## Metallo-beta-lactamase domain-containing protein (NCU02376) in Neurospora crassa

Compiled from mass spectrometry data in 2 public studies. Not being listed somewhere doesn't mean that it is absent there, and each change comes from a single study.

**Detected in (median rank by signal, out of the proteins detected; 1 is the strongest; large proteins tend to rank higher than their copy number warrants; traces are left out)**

* mycelium [no. 1600 of 3600 (1 study)]
* conidia [no. 1800 of 3600 (1 study)]
* cultured cells [no. 2300 of 3600 (1 study)]